Homo sapiens CFI (Complement factor I) (entries 1 to 153 of 306)

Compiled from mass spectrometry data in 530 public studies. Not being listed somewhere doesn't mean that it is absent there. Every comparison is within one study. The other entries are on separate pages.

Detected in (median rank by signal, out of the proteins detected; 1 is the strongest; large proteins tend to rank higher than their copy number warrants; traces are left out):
  vitreous humor — no. 54 of 600 (4 studies, 33 to 70)
  aqueous humor — no. 61 of 700 (7 studies, 38 to 89)
  bronchoalveolar lavage fluid — no. 140 of 1800 (3 studies, 71 to 150)
  surgical drain fluid — no. 140 of 1700 (1 study)
  drain fluid — no. 130 of 1500 (1 study)
  lymph node perfusate — no. 130 of 1500 (1 study)
  follicular fluid — no. 87 of 590 (2 studies, 67 to 110)
  mural thrombus — no. 170 of 1700 (1 study)
  amniotic fluid — no. 170 of 1700 (2 studies, 89 to 260)
  synovial fluid — no. 74 of 310 (3 studies, 65 to 82)
  bronchoalveolar lavage fluid (Homo sapiens with Severe acute respiratory syndrome coronavirus 2) — no. 120 of 720 (1 study)
  exhaled breath condensate (Homo sapiens with Mycobacterium tuberculosis) — no. 71 of 240 (1 study)
  aortic valve — no. 290 of 3800 (1 study)
  blood plasma (Homo sapiens with Severe acute respiratory syndrome coronavirus 2) — no. 81 of 290 (1 study)
  bile — no. 220 of 2000 (2 studies, 210 to 220)
  cerebrospinal fluid — no. 130 of 680 (34 studies, middle half 110 to 160)
  exhaled breath condensate — no. 84 of 270 (1 study)
  wound fluid — no. 140 of 750 (1 study)
  blood plasma — no. 93 of 320 (75 studies, middle half 80 to 100)
  mitral valve — no. 290 of 3000 (1 study)
  blood serum — no. 93 of 310 (36 studies, middle half 78 to 100)
  cord blood plasma — no. 66 of 150 (1 study)
  gingival crevicular fluid — no. 180 of 880 (1 study)
  synovial membrane — no. 500 of 7000 (1 study)
  nasal secretions — no. 250 of 1400 (1 study)
  platelet-rich fibrin — no. 94 of 180 (1 study)
  blood — no. 190 of 760 (2 studies, 180 to 200)
  urine — no. 190 of 730 (15 studies, middle half 140 to 280)
  gingival crevicular fluid (Homo sapiens with microbial community) — no. 380 of 2500 (1 study)
  sonicate fluid — no. 340 of 1900 (2 studies, 180 to 500)
  seroma fluid — no. 120 of 210 (1 study)
  uterine fluid — no. 450 of 2400 (1 study)
  metastatic pancreatic ductal adenocarcinoma tumor — no. 840 of 7000 (1 study)
  meninges — no. 570 of 3100 (1 study)
  tear fluid and conjunctival cells — no. 360 of 1100 (1 study)
  sputum — no. 480 of 1800 (3 studies, 460 to 1000)
  infrarenal aorta — no. 550 of 2300 (1 study)
  carotid atherosclerotic plaque — no. 670 of 3000 (2 studies, 520 to 820)
  breast — no. 620 of 2600 (5 studies, 480 to 1400)
  ovarian carcinoma — no. 820 of 4400 (1 study)
  lymph node — no. 560 of 2000 (1 study)
  femoral artery — no. 760 of 3600 (1 study)
  pleura — no. 940 of 5500 (1 study)
  olfactory mucosa — no. 730 of 3300 (1 study)
  carotid artery — no. 590 of 2200 (1 study)
  tear fluid — no. 700 of 2700 (6 studies, 330 to 830)
  interventricular septum — no. 990 of 5400 (1 study)
  skull — no. 880 of 4200 (2 studies, 380 to 1400)
  ocular surface — no. 550 of 1600 (1 study)
  lung — no. 970 of 4600 (6 studies, 470 to 3600)
  seminal vesicle — no. 620 of 1800 (1 study)
  exocrine pancreas parenchyma — no. 1100 of 5900 (1 study)
  tumor — no. 1200 of 6200 (1 study)
  liver metastasis — no. 1300 of 7000 (1 study)
  right atrium — no. 1200 of 5200 (2 studies, 960 to 1400)
  saliva — no. 460 of 790 (5 studies, 350 to 490)
  cardiac microtissues — no. 870 of 2800 (1 study)
  intervertebral disc — no. 610 of 1400 (1 study)
  choroid plexus organoids — no. 1300 of 6300 (1 study)
  left atrium — no. 1200 of 5300 (1 study)
  anterior lens capsule — no. 1300 of 5500 (1 study)
  nucleus pulposus — no. 490 of 830 (1 study)
  seminal plasma — no. 480 of 780 (1 study)
  dermal interstitial fluid — no. 620 of 1300 (1 study)
  dental pulp — no. 520 of 870 (1 study)
  pancreatic tumor stroma — no. 800 of 1900 (1 study)
  inner annulus fibrosus — no. 580 of 970 (1 study)
  uterosacral ligament — no. 550 of 870 (1 study)
  subcutaneous adipose tissue — no. 1000 of 3100 (4 studies, 680 to 2200)
  semen — no. 680 of 1300 (2 studies, 490 to 860)
  pancreatic stroma — no. 1400 of 5300 (1 study)
  skin — no. 1100 of 3400 (9 studies, middle half 890 to 1500)
  Merkel cell carcinoma xenograft tumor (Homo sapiens with Mus musculus) — no. 2000 of 11000 (1 study)
  anus — no. 1000 of 2600 (1 study)
  head and neck squamous cell carcinoma tumor — no. 1900 of 9200 (1 study)
  NP/inner annulus fibrosus — no. 650 of 990 (1 study)
  coronary artery — no. 620 of 880 (1 study)
  sural nerve — no. 630 of 920 (1 study)
  mammary gland — no. 640 of 950 (1 study)
  myocardium — no. 1600 of 6000 (1 study)
  metastatic tumor — no. 950 of 2100 (1 study)
  hepatocyte spheroids — no. 1300 of 3700 (1 study)
  ovarian tumor — no. 1800 of 7300 (3 studies, 860 to 2700)
  skull bone marrow — no. 1500 of 4300 (1 study)
  outer annulus fibrosus — no. 860 of 1500 (1 study)
  kidney tubulointerstitium — no. 1900 of 6800 (1 study)
  thyroid gland — no. 1500 of 4100 (2 studies, 1200 to 1700)
  heart left ventricle — no. 1700 of 5500 (3 studies, 1600 to 2200)
  urinary bladder — no. 1500 of 4600 (1 study)
  colon — no. 1500 of 4400 (5 studies, 390 to 3100)
  pancreatic β-like cell spheroids — no. 1100 of 2400 (1 study)
  right atrial appendage — no. 1500 of 3900 (1 study)
  thrombus — no. 980 of 1800 (2 studies, 680 to 1300)
  visceral adipose tissue — no. 1100 of 2300 (3 studies, 440 to 1200)
  colon submucosa/wall — no. 1300 of 3000 (1 study)
  paraganglioma — no. 1400 of 3500 (1 study)
  right ventricle myocardium — no. 1200 of 2600 (1 study)
  pancreatic tumor — no. 1200 of 2600 (3 studies, 1000 to 1300)
  colon mucosa — no. 1500 of 3700 (4 studies, 520 to 2100)
  intestine — no. 1200 of 2200 (1 study)
  kidney cortex — no. 1700 of 4600 (2 studies, 1400 to 2100)
  liver — no. 1800 of 4800 (16 studies, middle half 1600 to 2200)
  ECRF24 cells — no. 1500 of 3300 (1 study)
  left ventricle — no. 1800 of 5000 (5 studies, 1600 to 2500)
  muscle-tendon tissue — no. 1400 of 3000 (1 study)
  left ventricle myocardium — no. 1400 of 2700 (1 study)
  melanoma — no. 2100 of 6100 (2 studies, 1500 to 2600)
  HEL cells — no. 2000 of 5500 (1 study)
  granulosa cells — no. 1900 of 4600 (1 study)
  skeletal muscle — no. 1600 of 3500 (2 studies, 1500 to 1800)
  tumor interstitial fluid — no. 1300 of 2200 (1 study)
  prostate — no. 1400 of 2500 (2 studies)
  nasal mucosa — no. 1800 of 4000 (1 study)
  trigeminal ganglion — no. 1300 of 2300 (1 study)
  thyroid — no. 1200 of 1900 (3 studies, 720 to 1300)
  kidney — no. 1700 of 3600 (6 studies, 490 to 2600)
  iPSC-derived retinal pigment epithelium — no. 2500 of 7600 (1 study)
  breast tumor — no. 1700 of 3500 (2 studies, 1300 to 2100)
  vertebra — no. 2200 of 5700 (1 study)
  heart — no. 2000 of 4300 (2 studies, 1500 to 2500)
  intermediate monocytes — no. 2000 of 4100 (1 study)
  renal proximal tubular epithelial cells (Homo sapiens with BK polyomavirus) — no. 2400 of 6400 (1 study)
  liver spheroids — no. 2400 of 5900 (1 study)
  pelvis — no. 2300 of 5400 (1 study)
  ovary — no. 1900 of 3600 (2 studies, 400 to 3400)
  renal proximal tubular epithelial cells — no. 2500 of 6400 (1 study)
  colorectal tumor — no. 2500 of 6100 (3 studies, 2200 to 4100)
  CD34+ bone marrow cells — no. 2000 of 4100 (1 study)
  lung tumor — no. 2200 of 4700 (3 studies, 860 to 3900)
  adrenal gland — no. 2600 of 6300 (3 studies, 1400 to 3400)
  glioblastoma primary cells — no. 1900 of 3200 (1 study)
  placenta barrier model — no. 2800 of 7000 (1 study)
  endometrium — no. 2100 of 4000 (1 study)
  Huh7 cells (Homo sapiens with Severe acute respiratory syndrome coronavirus 2) — no. 2900 of 7600 (1 study)
  glioblastoma — no. 3100 of 8300 (2 studies, 2500 to 3600)
  pancreatic neuroendocrine neoplasm — no. 2800 of 7000 (1 study)
  cardiac organoids — no. 2100 of 3700 (1 study)
  pancreatic islets — no. 2800 of 6900 (1 study)
  WI-38 cells — no. 1700 of 2500 (1 study)
  HepG2 cells — no. 2900 of 7000 (14 studies, middle half 2500 to 3700)
  A-498 cells — no. 3000 of 7400 (1 study)
  tonsil — no. 2100 of 3600 (2 studies, 890 to 3400)
  microglia — no. 3000 of 7200 (1 study)
  iPSC-derived astrocytes — no. 3000 of 6800 (3 studies, 1900 to 3400)
  esophagus — no. 2800 of 5900 (2 studies, 2700 to 2900)
  pancreas — no. 3000 of 6300 (2 studies, 2900 to 3100)
  Huh7 cells (Homo sapiens with MERS coronavirus) — no. 3200 of 6900 (1 study)
  hepatocytes — no. 2600 of 4300 (6 studies, 1000 to 3000)
  craniopharyngioma — no. 2900 of 5300 (1 study)
  stem cell-derived cardiomyocyte aggregates — no. 2500 of 4000 (1 study)
  Huh7 cells — no. 3500 of 7400 (3 studies, 2700 to 3600)
  soleus muscle — no. 2800 of 4700 (2 studies, 1800 to 3800)
  HUVEC — no. 3300 of 6500 (3 studies, 1300 to 4500)